Title: Proteome of brain capillaries isolated from single 7-day-old mouse brains (1 to 290 of 5223)

Brain capillaries, the vessels that form the blood–brain barrier, were isolated from single frozen brains of C57BL/6J mice on postnatal day 7. The brain was gently homogenized, and vessels were separated by dextran density centrifugation and retained on glass beads in a cell strainer. The fraction contains endothelial cells with their basement membrane and attached pericytes, as well as other adherent cells.

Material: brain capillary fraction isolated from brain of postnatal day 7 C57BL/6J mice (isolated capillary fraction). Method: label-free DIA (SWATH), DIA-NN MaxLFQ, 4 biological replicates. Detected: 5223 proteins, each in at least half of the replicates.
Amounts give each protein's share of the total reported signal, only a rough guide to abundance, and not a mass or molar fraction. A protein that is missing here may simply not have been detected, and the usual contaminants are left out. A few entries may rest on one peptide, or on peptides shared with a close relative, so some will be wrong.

{"gene_name": "H2ax", "name": "Histone H2AX", "share (%)": 12}
{"gene_name": "H4c1", "name": "Histone H4", "share (%)": 6.8}
{"gene_name": "H2ac4/H2ac6/H2ac7/…", "name": "Histone H2A type 1-B", "share (%)": 5.2}
{"gene_name": "H1-2", "name": "Histone H1.2", "share (%)": 5.2}
{"gene_name": "H2bc7/H2bc9/H2bc4/…", "name": "Histone H2B type 1-F/J/L", "share (%)": 3.9}
{"gene_name": "H3-5/H3c1/H3c2/…", "name": "Histone H3.3C", "share (%)": 2.1}
{"gene_name": "Actb/Actg1", "name": "Actin, cytoplasmic 1", "share (%)": 1.9}
{"gene_name": "H1-5", "name": "Histone H1.5", "share (%)": 1.6}
{"gene_name": "H1-4", "name": "Histone H1.4", "share (%)": 1.2}
{"gene_name": "H2bc21", "name": "Histone H2B type 2-E", "share (%)": 1.1}
{"gene_name": "H1f10", "name": "H1 histone family, member X", "share (%)": 0.61}
{"gene_name": "Atp5f1a", "name": "ATP synthase F(1) complex subunit alpha, mitochondrial", "share (%)": 0.48}
{"gene_name": "H1-0", "name": "Histone H1.0", "share (%)": 0.46}
{"gene_name": "Sfpq/Nono", "name": "Splicing factor, proline- and glutamine-rich", "share (%)": 0.39}
{"gene_name": "Tubb4b/Tubb5/Tubb4a", "name": "Tubulin beta-4B chain", "share (%)": 0.37}
{"gene_name": "Col1a1", "name": "Collagen alpha-1(I) chain", "share (%)": 0.35}
{"gene_name": "Bsg", "name": "Basigin", "share (%)": 0.35}
{"gene_name": "Tuba1a", "name": "Tubulin alpha-1A chain", "share (%)": 0.34}
{"gene_name": "Slc25a4/Slc25a5", "name": "ADP/ATP translocase 1", "share (%)": 0.34}
{"gene_name": "Fus", "name": "RNA-binding protein FUS", "share (%)": 0.32}
{"gene_name": "Vim", "name": "Vimentin", "share (%)": 0.32}
{"gene_name": "H1-1", "name": "Histone H1.1", "share (%)": 0.32}
{"gene_name": "Tuba4a/Tuba8", "name": "Tubulin alpha-4A chain", "share (%)": 0.31}
{"gene_name": "Atp5f1b", "name": "ATP synthase F(1) complex catalytic subunit beta, mitochondrial", "share (%)": 0.3}
{"gene_name": "Anxa6", "name": "Annexin A6", "share (%)": 0.3}
{"gene_name": "Anxa5", "name": "Annexin A5", "share (%)": 0.29}
{"gene_name": "Tubb2a/Tubb2b", "name": "Tubulin beta-2A chain", "share (%)": 0.29}
{"gene_name": "H2az1/H2az2", "name": "Histone H2A.Z", "share (%)": 0.29}
{"gene_name": "Lama1", "name": "Laminin subunit alpha-1", "share (%)": 0.28}
{"gene_name": "Col4a2", "name": "Collagen alpha-2(IV) chain", "share (%)": 0.28}
{"gene_name": "Gnai1/Gnai2/Gnao1/…", "name": "Guanine nucleotide-binding protein G(i) subunit alpha-1", "share (%)": 0.26}
{"gene_name": "Tfrc", "name": "Transferrin receptor protein 1", "share (%)": 0.26}
{"gene_name": "Tf", "name": "Serotransferrin", "share (%)": 0.26}
{"gene_name": "Slc25a5", "name": "ADP/ATP translocase 2", "share (%)": 0.26}
{"gene_name": "Col1a2", "name": "Collagen alpha-2(I) chain", "share (%)": 0.26}
{"gene_name": "Myh9", "name": "Myosin-9", "share (%)": 0.25}
{"gene_name": "Macroh2a2/Macroh2a1", "name": "Core histone macro-H2A.2", "share (%)": 0.22}
{"gene_name": "Myh10/Myh9", "name": "Myosin-10", "share (%)": 0.21}
{"gene_name": "Vdac1", "name": "Non-selective voltage-gated ion channel VDAC1", "share (%)": 0.21}
{"gene_name": "Col4a1", "name": "Collagen alpha-1(IV) chain", "share (%)": 0.2}
{"gene_name": "Slc25a3", "name": "Solute carrier family 25 member 3", "share (%)": 0.2}
{"gene_name": "Myh11/Myh10", "name": "Myosin-11", "share (%)": 0.2}
{"gene_name": "Gnb4/Gnb1/Gnb2/…", "name": "Guanine nucleotide-binding protein subunit beta-4", "share (%)": 0.19}
{"gene_name": "Calr", "name": "Calreticulin", "share (%)": 0.19}
{"gene_name": "Banf1", "name": "Barrier-to-autointegration factor", "share (%)": 0.19}
{"gene_name": "Tubb5", "name": "Tubulin beta-5 chain", "share (%)": 0.19}
{"gene_name": "Srsf5/Srsf6/Srsf4", "name": "Serine/arginine-rich splicing factor 5", "share (%)": 0.18}
{"gene_name": "Mdh2", "name": "Malate dehydrogenase, mitochondrial", "share (%)": 0.18}
{"gene_name": "Myl6", "name": "Myosin light polypeptide 6", "share (%)": 0.18}
{"gene_name": "Slc3a2", "name": "Amino acid transporter heavy chain SLC3A2", "share (%)": 0.17}
{"gene_name": "Slc2a1", "name": "Solute carrier family 2, facilitated glucose transporter member 1", "share (%)": 0.16}
{"gene_name": "Anxa2", "name": "Annexin A2", "share (%)": 0.15}
{"gene_name": "Rpl27a", "name": "Large ribosomal subunit protein uL15", "share (%)": 0.15}
{"gene_name": "Macroh2a1", "name": "Core histone macro-H2A.1", "share (%)": 0.15}
{"gene_name": "Maoa", "name": "Amine oxidase [flavin-containing] A", "share (%)": 0.15}
{"gene_name": "Cox6c", "name": "Cytochrome c oxidase subunit 6C", "share (%)": 0.14}
{"gene_name": "Atp1a3/Atp1a2/Atp1a1", "name": "Sodium/potassium-transporting ATPase subunit alpha-3", "share (%)": 0.14}
{"gene_name": "Hsp90b1", "name": "Endoplasmin", "share (%)": 0.14}
{"gene_name": "Slc16a1", "name": "Monocarboxylate transporter 1", "share (%)": 0.14}
{"gene_name": "Rps7", "name": "Small ribosomal subunit protein eS7", "share (%)": 0.14}
{"gene_name": "Itgb6", "name": "Integrin beta-6", "share (%)": 0.14}
{"gene_name": "Tubb1/Tubb4b/Tubb5/…", "name": "Tubulin beta-1 chain", "share (%)": 0.14}
{"gene_name": "Lmnb1/Lmnb2/Lmna", "name": "Lamin-B1", "share (%)": 0.14}
{"gene_name": "Lamc1", "name": "Laminin subunit gamma-1", "share (%)": 0.13}
{"gene_name": "Rps9", "name": "Small ribosomal subunit protein uS4", "share (%)": 0.13}
{"gene_name": "Srsf3", "name": "Serine/arginine-rich splicing factor 3", "share (%)": 0.13}
{"gene_name": "Atp5mf", "name": "ATP synthase F(0) complex subunit f, mitochondrial", "share (%)": 0.13}
{"gene_name": "Itgb1", "name": "Integrin beta-1", "share (%)": 0.12}
{"gene_name": "Ddx3x", "name": "ATP-dependent RNA helicase DDX3X", "share (%)": 0.12}
{"gene_name": "Map3k19", "name": "Mitogen-activated protein kinase kinase kinase 19", "share (%)": 0.12}
{"gene_name": "Srsf2", "name": "Serine/arginine-rich splicing factor 2", "share (%)": 0.12}
{"gene_name": "Canx", "name": "Calnexin", "share (%)": 0.12}
{"gene_name": "Rps15a", "name": "Small ribosomal subunit protein uS8", "share (%)": 0.12}
{"gene_name": "Acta2", "name": "Actin, aortic smooth muscle", "share (%)": 0.12}
{"gene_name": "Rpl27", "name": "Large ribosomal subunit protein eL27", "share (%)": 0.12}
{"gene_name": "Slc7a5", "name": "Large neutral amino acids transporter small subunit 1", "share (%)": 0.12}
{"gene_name": "Hspe1", "name": "10 kDa heat shock protein, mitochondrial", "share (%)": 0.11}
{"gene_name": "Cyb5r3", "name": "NADH-cytochrome b5 reductase 3", "share (%)": 0.11}
{"gene_name": "Rps25", "name": "Small ribosomal subunit protein eS25", "share (%)": 0.11}
{"gene_name": "Tpm3/Tpm1/Tpm2", "name": "Tropomyosin alpha-3 chain", "share (%)": 0.11}
{"gene_name": "Hnrnpa2b1", "name": "Heterogeneous nuclear ribonucleoproteins A2/B1", "share (%)": 0.11}
{"gene_name": "Got2", "name": "Aspartate aminotransferase, mitochondrial", "share (%)": 0.11}
{"gene_name": "Rps13", "name": "Small ribosomal subunit protein uS15", "share (%)": 0.11}
{"gene_name": "Rpl18", "name": "Large ribosomal subunit protein eL18", "share (%)": 0.11}
{"gene_name": "Ddx17/Ddx5", "name": "Probable ATP-dependent RNA helicase DDX17", "share (%)": 0.11}
{"gene_name": "Cox4i1", "name": "Cytochrome c oxidase subunit 4 isoform 1, mitochondrial", "share (%)": 0.11}
{"gene_name": "Serpinh1", "name": "Serpin H1", "share (%)": 0.11}
{"gene_name": "Rps26", "name": "Small ribosomal subunit protein eS26", "share (%)": 0.11}
{"gene_name": "Tuba8", "name": "Tubulin alpha-8 chain", "share (%)": 0.11}
{"gene_name": "Nid1", "name": "Nidogen-1", "share (%)": 0.11}
{"gene_name": "Pdia3", "name": "Protein disulfide-isomerase A3", "share (%)": 0.11}
{"gene_name": "Atp5f1c", "name": "ATP synthase F(1) complex subunit gamma, mitochondrial", "share (%)": 0.11}
{"gene_name": "Srsf9", "name": "Serine/arginine-rich splicing factor 9", "share (%)": 0.11}
{"gene_name": "Hnrnpk", "name": "Heterogeneous nuclear ribonucleoprotein K", "share (%)": 0.11}
{"gene_name": "Nid2", "name": "Nidogen-2", "share (%)": 0.11}
{"gene_name": "Hspa8", "name": "Heat shock cognate 71 kDa protein", "share (%)": 0.11}
{"gene_name": "Cox6b1", "name": "Cytochrome c oxidase subunit 6B1", "share (%)": 0.11}
{"gene_name": "Hspa2/Hspa5/Hspa8", "name": "Heat shock-related 70 kDa protein 2", "share (%)": 0.1}
{"gene_name": "Rpl8", "name": "Large ribosomal subunit protein uL2", "share (%)": 0.1}
{"gene_name": "Atp5po", "name": "ATP synthase peripheral stalk subunit OSCP, mitochondrial", "share (%)": 0.1}
{"gene_name": "Atp1b3", "name": "Sodium/potassium-transporting ATPase subunit beta-3", "share (%)": 0.1}
{"gene_name": "Hspa5", "name": "Endoplasmic reticulum chaperone BiP", "share (%)": 0.1}
{"gene_name": "Hp1bp3", "name": "Heterochromatin protein 1-binding protein 3", "share (%)": 0.1}
{"gene_name": "Srsf1", "name": "Serine/arginine-rich splicing factor 1", "share (%)": 0.1}
{"gene_name": "Cox5b", "name": "Cytochrome c oxidase subunit 5B, mitochondrial", "share (%)": 0.1}
{"gene_name": "Vdac2", "name": "Non-selective voltage-gated ion channel VDAC2", "share (%)": 0.099}
{"gene_name": "Rps3", "name": "Small ribosomal subunit protein uS3", "share (%)": 0.098}
{"gene_name": "Rpl10a", "name": "Large ribosomal subunit protein uL1", "share (%)": 0.098}
{"gene_name": "Tgm2", "name": "Protein-glutamine gamma-glutamyltransferase 2", "share (%)": 0.097}
{"gene_name": "Rpl7a", "name": "Large ribosomal subunit protein eL8", "share (%)": 0.097}
{"gene_name": "Rpl31", "name": "Large ribosomal subunit protein eL31", "share (%)": 0.097}
{"gene_name": "Rps3a", "name": "Small ribosomal subunit protein eS1", "share (%)": 0.097}
{"gene_name": "Myl12b/Myl9", "name": "Myosin regulatory light chain 12B", "share (%)": 0.097}
{"gene_name": "Mtco2", "name": "Cytochrome c oxidase subunit 2", "share (%)": 0.096}
{"gene_name": "Psmd3", "name": "26S proteasome non-ATPase regulatory subunit 3", "share (%)": 0.096}
{"gene_name": "Hmgcs2", "name": "Hydroxymethylglutaryl-CoA synthase, mitochondrial", "share (%)": 0.095}
{"gene_name": "Tpm4", "name": "Tropomyosin alpha-4 chain", "share (%)": 0.095}
{"gene_name": "Hnrnpu", "name": "Heterogeneous nuclear ribonucleoprotein U", "share (%)": 0.094}
{"gene_name": "Atp5pb", "name": "ATP synthase peripheral stalk subunit b, mitochondrial", "share (%)": 0.093}
{"gene_name": "Hnrnpc", "name": "Heterogeneous nuclear ribonucleoproteins C1/C2", "share (%)": 0.092}
{"gene_name": "Nefl/Nefm/Nefh/…", "name": "Neurofilament light polypeptide", "share (%)": 0.091}
{"gene_name": "Hspg2", "name": "Basement membrane-specific heparan sulfate proteoglycan core protein", "share (%)": 0.091}
{"gene_name": "Ywhag/Ywhae/Ywhaz/…", "name": "14-3-3 protein gamma", "share (%)": 0.09}
{"gene_name": "Cox7a2", "name": "Cytochrome c oxidase subunit 7A2, mitochondrial", "share (%)": 0.09}
{"gene_name": "Ddost", "name": "Dolichyl-diphosphooligosaccharide--protein glycosyltransferase 48 kDa subunit", "share (%)": 0.09}
{"gene_name": "Gnai2", "name": "Guanine nucleotide-binding protein G(i) subunit alpha-2", "share (%)": 0.09}
{"gene_name": "Lamb2", "name": "Laminin subunit beta-2", "share (%)": 0.09}
{"gene_name": "Rps24", "name": "Small ribosomal subunit protein eS24", "share (%)": 0.09}
{"gene_name": "Col6a2", "name": "Collagen alpha-2(VI) chain", "share (%)": 0.089}
{"gene_name": "Rpn1", "name": "Dolichyl-diphosphooligosaccharide--protein glycosyltransferase subunit 1", "share (%)": 0.087}
{"gene_name": "Atp5f1d", "name": "ATP synthase F(1) complex subunit delta, mitochondrial", "share (%)": 0.087}
{"gene_name": "Mtatp8", "name": "ATP synthase F(0) complex subunit 8", "share (%)": 0.087}
{"gene_name": "Atp1a2/Atp1a1", "name": "Sodium/potassium-transporting ATPase subunit alpha-2", "share (%)": 0.087}
{"gene_name": "Rpl30", "name": "Large ribosomal subunit protein eL30", "share (%)": 0.086}
{"gene_name": "Ddx3y/Ddx3x", "name": "ATP-dependent RNA helicase DDX3Y", "share (%)": 0.085}
{"gene_name": "Snrpd3", "name": "Small nuclear ribonucleoprotein Sm D3", "share (%)": 0.085}
{"gene_name": "Rack1", "name": "Small ribosomal subunit protein RACK1", "share (%)": 0.085}
{"gene_name": "Rps11", "name": "Small ribosomal subunit protein uS17", "share (%)": 0.085}
{"gene_name": "Rpl6", "name": "Large ribosomal subunit protein eL6", "share (%)": 0.084}
{"gene_name": "Rpl26", "name": "Large ribosomal subunit protein uL24", "share (%)": 0.083}
{"gene_name": "Rps28", "name": "Small ribosomal subunit protein eS28", "share (%)": 0.083}
{"gene_name": "Rpl22", "name": "Large ribosomal subunit protein eL22", "share (%)": 0.081}
{"gene_name": "Rpl14", "name": "Large ribosomal subunit protein eL14", "share (%)": 0.08}
{"gene_name": "Rps16", "name": "Small ribosomal subunit protein uS9", "share (%)": 0.08}
{"gene_name": "Rpl4", "name": "Large ribosomal subunit protein uL4", "share (%)": 0.08}
{"gene_name": "Rpsa", "name": "Small ribosomal subunit protein uS2", "share (%)": 0.079}
{"gene_name": "Aco2", "name": "Aconitate hydratase, mitochondrial", "share (%)": 0.079}
{"gene_name": "Pgrmc1", "name": "Membrane-associated progesterone receptor component 1", "share (%)": 0.079}
{"gene_name": "Ndufa4", "name": "Cytochrome c oxidase subunit NDUFA4", "share (%)": 0.078}
{"gene_name": "Rpl34", "name": "Large ribosomal subunit protein eL34", "share (%)": 0.077}
{"gene_name": "Snrpd2", "name": "Small nuclear ribonucleoprotein Sm D2", "share (%)": 0.076}
{"gene_name": "Rpl35", "name": "Large ribosomal subunit protein uL29", "share (%)": 0.076}
{"gene_name": "Rps18", "name": "Small ribosomal subunit protein uS13", "share (%)": 0.076}
{"gene_name": "Rpl13", "name": "Large ribosomal subunit protein eL13", "share (%)": 0.075}
{"gene_name": "Rps21", "name": "Small ribosomal subunit protein eS21", "share (%)": 0.075}
{"gene_name": "Atp5mg", "name": "ATP synthase F(0) complex subunit g, mitochondrial", "share (%)": 0.075}
{"gene_name": "Rplp2", "name": "Large ribosomal subunit protein P2", "share (%)": 0.075}
{"gene_name": "Phb1", "name": "Prohibitin 1", "share (%)": 0.075}
{"gene_name": "Col6a3", "name": "Collagen, type VI, alpha 3", "share (%)": 0.075}
{"gene_name": "Eef1a1/Eef1a2", "name": "Elongation factor 1-alpha 1", "share (%)": 0.074}
{"gene_name": "Rplp1", "name": "Large ribosomal subunit protein P1", "share (%)": 0.072}
{"gene_name": "Atp4a/Atp1a3/Atp1a2/…", "name": "Potassium-transporting ATPase alpha chain 1", "share (%)": 0.072}
{"gene_name": "Srsf7", "name": "Serine/arginine-rich splicing factor 7", "share (%)": 0.072}
{"gene_name": "Rpl38", "name": "Large ribosomal subunit protein eL38", "share (%)": 0.072}
{"gene_name": "Rpn2", "name": "Dolichyl-diphosphooligosaccharide--protein glycosyltransferase subunit 2", "share (%)": 0.071}
{"gene_name": "Phb2", "name": "Prohibitin-2", "share (%)": 0.071}
{"gene_name": "Ppib", "name": "Peptidyl-prolyl cis-trans isomerase B", "share (%)": 0.07}
{"gene_name": "Rpl15", "name": "Large ribosomal subunit protein eL15", "share (%)": 0.07}
{"gene_name": "Rps14", "name": "Small ribosomal subunit protein uS11", "share (%)": 0.07}
{"gene_name": "Cox5a", "name": "Cytochrome c oxidase subunit 5A, mitochondrial", "share (%)": 0.07}
{"gene_name": "Uqcrfs1", "name": "Cytochrome b-c1 complex subunit Rieske, mitochondrial", "share (%)": 0.069}
{"gene_name": "Rps8", "name": "Small ribosomal subunit protein eS8", "share (%)": 0.069}
{"gene_name": "Hbb-b1", "name": "Hemoglobin subunit beta-1", "share (%)": 0.068}
{"gene_name": "Rps5", "name": "Small ribosomal subunit protein uS7", "share (%)": 0.067}
{"gene_name": "Rpl28", "name": "Large ribosomal subunit protein eL28", "share (%)": 0.067}
{"gene_name": "Lmnb2", "name": "Lamin-B2", "share (%)": 0.067}
{"gene_name": "Gapdh", "name": "Glyceraldehyde-3-phosphate dehydrogenase", "share (%)": 0.067}
{"gene_name": "Calm1/Calm2/Calm3", "name": "Calmodulin-1", "share (%)": 0.066}
{"gene_name": "Eln", "name": "Elastin", "share (%)": 0.066}
{"gene_name": "Esyt1", "name": "Extended synaptotagmin-1", "share (%)": 0.066}
{"gene_name": "Rbmx", "name": "RNA-binding motif protein, X chromosome", "share (%)": 0.066}
{"gene_name": "P4hb", "name": "Protein disulfide-isomerase", "share (%)": 0.065}
{"gene_name": "Hadhb", "name": "Trifunctional enzyme subunit beta, mitochondrial", "share (%)": 0.065}
{"gene_name": "Tpm2", "name": "Tropomyosin beta chain", "share (%)": 0.065}
{"gene_name": "H2ac21", "name": "Histone H2A type 2-B", "share (%)": 0.065}
{"gene_name": "Rpl13a", "name": "Large ribosomal subunit protein uL13", "share (%)": 0.065}
{"gene_name": "Tubb6/Tubb3", "name": "Tubulin beta-6 chain", "share (%)": 0.064}
{"gene_name": "Rps19", "name": "Small ribosomal subunit protein eS19", "share (%)": 0.064}
{"gene_name": "Sdhb", "name": "Succinate dehydrogenase [ubiquinone] iron-sulfur subunit, mitochondrial", "share (%)": 0.064}
{"gene_name": "Cltc", "name": "Clathrin heavy chain 1", "share (%)": 0.064}
{"gene_name": "Rps4x", "name": "Small ribosomal subunit protein eS4", "share (%)": 0.064}
{"gene_name": "Cox7c", "name": "Cytochrome c oxidase subunit 7C, mitochondrial", "share (%)": 0.064}
{"gene_name": "Rpl23", "name": "Large ribosomal subunit protein uL14", "share (%)": 0.064}
{"gene_name": "Rab15", "name": "Ras-related protein Rab-15", "share (%)": 0.063}
{"gene_name": "Hnrnpa1", "name": "Heterogeneous nuclear ribonucleoprotein A1", "share (%)": 0.063}
{"gene_name": "Rps2", "name": "Small ribosomal subunit protein uS5", "share (%)": 0.063}
{"gene_name": "Mtarc2", "name": "Mitochondrial amidoxime reducing component 2", "share (%)": 0.063}
{"gene_name": "Gng12", "name": "Guanine nucleotide-binding protein G(I)/G(S)/G(O) subunit gamma-12", "share (%)": 0.061}
{"gene_name": "Fbn1/Fbn2", "name": "Fibrillin-1", "share (%)": 0.061}
{"gene_name": "Hadha", "name": "Trifunctional enzyme subunit alpha, mitochondrial", "share (%)": 0.061}
{"gene_name": "Rpl9", "name": "Large ribosomal subunit protein uL6", "share (%)": 0.06}
{"gene_name": "Abcb1a", "name": "ATP-dependent translocase ABCB1", "share (%)": 0.06}
{"gene_name": "Lbr", "name": "Delta(14)-sterol reductase LBR", "share (%)": 0.06}
{"gene_name": "Rpl19", "name": "Large ribosomal subunit protein eL19", "share (%)": 0.06}
{"gene_name": "Podxl", "name": "Podocalyxin", "share (%)": 0.06}
{"gene_name": "Nono", "name": "Non-POU domain-containing octamer-binding protein", "share (%)": 0.06}
{"gene_name": "Hnrnpa0", "name": "Heterogeneous nuclear ribonucleoprotein A0", "share (%)": 0.06}
{"gene_name": "Lamb1", "name": "Laminin subunit beta-1", "share (%)": 0.059}
{"gene_name": "Fbln5", "name": "Fibulin-5", "share (%)": 0.059}
{"gene_name": "Fn1", "name": "Fibronectin", "share (%)": 0.059}
{"gene_name": "Rpl12", "name": "Large ribosomal subunit protein uL11", "share (%)": 0.059}
{"gene_name": "Tpm1", "name": "Tropomyosin alpha-1 chain", "share (%)": 0.058}
{"gene_name": "Ddx5", "name": "Probable ATP-dependent RNA helicase DDX5", "share (%)": 0.058}
{"gene_name": "Ssr1", "name": "Translocon-associated protein subunit alpha", "share (%)": 0.058}
{"gene_name": "Anxa3", "name": "Annexin A3", "share (%)": 0.057}
{"gene_name": "Rpl35a", "name": "Large ribosomal subunit protein eL33", "share (%)": 0.057}
{"gene_name": "Fabp7", "name": "Fatty acid-binding protein, brain", "share (%)": 0.057}
{"gene_name": "Sec61a1/Sec61a2", "name": "Protein transport protein Sec61 subunit alpha isoform 1", "share (%)": 0.057}
{"gene_name": "Rps27a", "name": "Ubiquitin-ribosomal protein eS31 fusion protein", "share (%)": 0.056}
{"gene_name": "Acaa2", "name": "3-ketoacyl-CoA thiolase, mitochondrial", "share (%)": 0.056}
{"gene_name": "Gng2", "name": "Guanine nucleotide-binding protein G(I)/G(S)/G(O) subunit gamma-2", "share (%)": 0.056}
{"gene_name": "Rps6", "name": "Small ribosomal subunit protein eS6", "share (%)": 0.056}
{"gene_name": "Cs", "name": "Citrate synthase, mitochondrial", "share (%)": 0.056}
{"gene_name": "Vdac3", "name": "Non-selective voltage-gated ion channel VDAC3", "share (%)": 0.055}
{"gene_name": "Cav1", "name": "Caveolin-1", "share (%)": 0.055}
{"gene_name": "Tpm3-rs7", "name": "Tropomyosin 3, related sequence 7", "share (%)": 0.055}
{"gene_name": "Gfap", "name": "Glial fibrillary acidic protein", "share (%)": 0.055}
{"gene_name": "Capza1/Capza2", "name": "F-actin-capping protein subunit alpha-1", "share (%)": 0.055}
{"gene_name": "Snu13", "name": "NHP2-like protein 1", "share (%)": 0.054}
{"gene_name": "Itga1", "name": "Integrin alpha-1", "share (%)": 0.054}
{"gene_name": "Glud1", "name": "Glutamate dehydrogenase 1, mitochondrial", "share (%)": 0.054}
{"gene_name": "Hspd1", "name": "60 kDa heat shock protein, mitochondrial", "share (%)": 0.054}
{"gene_name": "Atp5f1e", "name": "ATP synthase F(1) complex subunit epsilon, mitochondrial", "share (%)": 0.054}
{"gene_name": "Plxnb2", "name": "Plexin-B2", "share (%)": 0.054}
{"gene_name": "Rpl7", "name": "Large ribosomal subunit protein uL30", "share (%)": 0.054}
{"gene_name": "Slc7a1", "name": "High affinity cationic amino acid transporter 1", "share (%)": 0.053}
{"gene_name": "Psap", "name": "Prosaposin", "share (%)": 0.053}
{"gene_name": "Cat", "name": "Catalase", "share (%)": 0.053}
{"gene_name": "Snrpb/Snrpn", "name": "Small nuclear ribonucleoprotein-associated protein B", "share (%)": 0.053}
{"gene_name": "Rpl18a", "name": "Large ribosomal subunit protein eL20", "share (%)": 0.053}
{"gene_name": "Top2b", "name": "DNA topoisomerase 2-beta", "share (%)": 0.052}
{"gene_name": "Col6a1", "name": "Collagen alpha-1(VI) chain", "share (%)": 0.052}
{"gene_name": "Dld", "name": "Dihydrolipoyl dehydrogenase, mitochondrial", "share (%)": 0.052}
{"gene_name": "Hnrnph1/Hnrnph2", "name": "Heterogeneous nuclear ribonucleoprotein H", "share (%)": 0.052}
{"gene_name": "Ndufs1", "name": "NADH-ubiquinone oxidoreductase 75 kDa subunit, mitochondrial", "share (%)": 0.051}
{"gene_name": "Gnb1", "name": "Guanine nucleotide-binding protein G(I)/G(S)/G(T) subunit beta-1", "share (%)": 0.051}
{"gene_name": "Atp1a1", "name": "Sodium/potassium-transporting ATPase subunit alpha-1", "share (%)": 0.051}
{"gene_name": "Ndufa13", "name": "NADH dehydrogenase [ubiquinone] 1 alpha subcomplex subunit 13", "share (%)": 0.051}
{"gene_name": "Rtn4", "name": "Reticulon-4", "share (%)": 0.051}
{"gene_name": "Rplp0", "name": "Large ribosomal subunit protein uL10", "share (%)": 0.05}
{"gene_name": "Crmp1/Dpysl3", "name": "Dihydropyrimidinase-related protein 1", "share (%)": 0.05}
{"gene_name": "Sec61g", "name": "Protein transport protein Sec61 subunit gamma", "share (%)": 0.05}
{"gene_name": "Rps10", "name": "Small ribosomal subunit protein eS10", "share (%)": 0.05}
{"gene_name": "Lrrc59", "name": "Leucine-rich repeat-containing protein 59", "share (%)": 0.049}
{"gene_name": "Uqcrc1", "name": "Cytochrome b-c1 complex subunit 1, mitochondrial", "share (%)": 0.049}
{"gene_name": "Rps27/Rps27l", "name": "Small ribosomal subunit protein eS27", "share (%)": 0.049}
{"gene_name": "Ppia", "name": "Peptidyl-prolyl cis-trans isomerase A", "share (%)": 0.049}
{"gene_name": "Lmna", "name": "Prelamin-A/C", "share (%)": 0.049}
{"gene_name": "Atp5me", "name": "ATP synthase F(0) complex subunit e, mitochondrial", "share (%)": 0.049}
{"gene_name": "Cldn5", "name": "Claudin-5", "share (%)": 0.049}
{"gene_name": "Rac3/Rac1/Rac2", "name": "Ras-related C3 botulinum toxin substrate 3", "share (%)": 0.049}
{"gene_name": "Prdx3", "name": "Thioredoxin-dependent peroxide reductase, mitochondrial", "share (%)": 0.048}
{"gene_name": "Rab8a/Rab10/Rab8b/…", "name": "Ras-related protein Rab-8A", "share (%)": 0.048}
{"gene_name": "Uqcrb", "name": "Cytochrome b-c1 complex subunit 7", "share (%)": 0.048}
{"gene_name": "Atp2a2/Atp2a1", "name": "Sarcoplasmic/endoplasmic reticulum calcium ATPase 2", "share (%)": 0.048}
{"gene_name": "Hnrnpa3", "name": "Heterogeneous nuclear ribonucleoprotein A3", "share (%)": 0.047}
{"gene_name": "Khdrbs1", "name": "KH domain-containing, RNA-binding, signal transduction-associated protein 1", "share (%)": 0.047}
{"gene_name": "Rps23", "name": "Small ribosomal subunit protein uS12", "share (%)": 0.047}
{"gene_name": "Uqcrh", "name": "Cytochrome b-c1 complex subunit 6, mitochondrial", "share (%)": 0.047}
{"gene_name": "Aldh2", "name": "Aldehyde dehydrogenase, mitochondrial", "share (%)": 0.047}
{"gene_name": "Uqcrc2", "name": "Cytochrome b-c1 complex subunit 2, mitochondrial", "share (%)": 0.046}
{"gene_name": "Rpl11", "name": "Large ribosomal subunit protein uL5", "share (%)": 0.046}
{"gene_name": "Prdx4/Prdx1", "name": "Peroxiredoxin-4", "share (%)": 0.046}
{"gene_name": "Hspa9", "name": "Stress-70 protein, mitochondrial", "share (%)": 0.046}
{"gene_name": "Rps12", "name": "Small ribosomal subunit protein eS12", "share (%)": 0.046}
{"gene_name": "Dpysl2", "name": "Dihydropyrimidinase-related protein 2", "share (%)": 0.046}
{"gene_name": "Stt3a/Stt3b", "name": "Dolichyl-diphosphooligosaccharide--protein glycosyltransferase subunit STT3A", "share (%)": 0.046}
{"gene_name": "Snrnp70", "name": "U1 small nuclear ribonucleoprotein 70 kDa", "share (%)": 0.046}
{"gene_name": "Rpl3", "name": "Large ribosomal subunit protein uL3", "share (%)": 0.046}
{"gene_name": "Atp5if1", "name": "ATPase inhibitor, mitochondrial", "share (%)": 0.046}
{"gene_name": "Dlat", "name": "Dihydrolipoyllysine-residue acetyltransferase component of pyruvate dehydrogenase complex, mitochondrial", "share (%)": 0.046}
{"gene_name": "Ndufb11", "name": "NADH dehydrogenase [ubiquinone] 1 beta subcomplex subunit 11, mitochondrial", "share (%)": 0.045}
{"gene_name": "Dhx9", "name": "ATP-dependent RNA helicase A", "share (%)": 0.045}
{"gene_name": "Idh2", "name": "Isocitrate dehydrogenase [NADP], mitochondrial", "share (%)": 0.044}
{"gene_name": "Acat1", "name": "Acetyl-CoA acetyltransferase, mitochondrial", "share (%)": 0.044}
{"gene_name": "Slc1a3", "name": "Excitatory amino acid transporter 1", "share (%)": 0.044}
{"gene_name": "Tra2b", "name": "Transformer-2 protein homolog beta", "share (%)": 0.044}
{"gene_name": "Sdha", "name": "Succinate dehydrogenase [ubiquinone] flavoprotein subunit, mitochondrial", "share (%)": 0.043}
{"gene_name": "Pdia6", "name": "Protein disulfide-isomerase A6", "share (%)": 0.043}
{"gene_name": "Dlst", "name": "Dihydrolipoyllysine-residue succinyltransferase component of 2-oxoglutarate dehydrogenase complex, mitochondrial", "share (%)": 0.043}

Histones dominate the top, reflecting the many nuclei of vessel-associated cells in this crude fraction. Basement-membrane components (laminin alpha-1, type IV collagens), type I collagen, and endothelial transport proteins such as basigin and transferrin receptor also rank high, along with the plasma protein serotransferrin.